## Caenorhabditis elegans txl-1, ThioredoXin-Like

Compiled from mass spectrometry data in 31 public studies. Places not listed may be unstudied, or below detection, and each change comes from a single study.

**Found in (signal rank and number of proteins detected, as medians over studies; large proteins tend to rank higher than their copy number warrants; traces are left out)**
- embryo; no. 460 of 1900 (1 study)
- whole organism; no. 800 of 4100 (6 studies, 240 to 1600)
- whole animal; no. 850 of 4300 (5 studies, 150 to 1100)
- young adult; no. 830 of 3000 (4 studies, 490 to 2000)
- gonad; no. 760 of 2500 (1 study)
- dauer larva; no. 910 of 3100 (1 study)
- larva; no. 1100 of 3300 (1 study)
- whole body; no. 1300 of 4700 (7 studies, 430 to 1500)
- adult worm; no. 900 of 2100 (1 study)
- intestine; no. 950 of 2100 (1 study)
- L4 larva; no. 980 of 1700 (1 study)

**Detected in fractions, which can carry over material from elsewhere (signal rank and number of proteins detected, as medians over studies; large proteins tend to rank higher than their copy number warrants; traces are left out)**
- whole-animal lysate, soluble fraction; no. 480 of 4000 (1 study)
- whole animal, insoluble fraction; no. 1100 of 3900 (1 study)

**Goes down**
- added Hsp16.2 vs no added chaperone — insoluble fraction of lysate from non-synchronized hsp-17 deletion Caenorhabditis elegans heated at 37 °C — 3.9x (n=4)
- added Sip1 vs no added chaperone — insoluble fraction of lysate from non-synchronized hsp-17 deletion Caenorhabditis elegans heated at 37 °C — 1.9x (n=4)
- day 5 vs day 1 of adulthood, wild type — whole adult C. elegans worms — 2.1x (n=4)
- daf-2(e1370) vs wild type, both at day 15 of adulthood — whole adult C. elegans worms — 2.2x (n=4)

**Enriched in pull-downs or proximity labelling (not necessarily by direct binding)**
- anti-Lys48-linked polyubiquitin IP vs anti-FLAG control IP — immunoprecipitates from wild-type Caenorhabditis elegans at day 5 of adulthood — quantified only in K48 polyUb IP (n=3)
- MSTR-1::TurboID pull-down vs wild-type N2 (no TurboID) — streptavidin pull-downs from L4-stage Caenorhabditis elegans worms grown on OP50 with biotin at 25 C — 6.3x (n=3)
- TurboID::NPP-14 pull-down vs TurboID::PIE-1 3'UTR control — TurboID proximity-labelling pull-downs from adult Caenorhabditis elegans — 2x (n=3)

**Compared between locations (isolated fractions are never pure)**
- gonad vs intestine, tissue pooled from five worms — Caenorhabditis elegans — 1.6x higher (n=4)
- gonad vs intestine — Caenorhabditis elegans — 6.5x higher (n=3)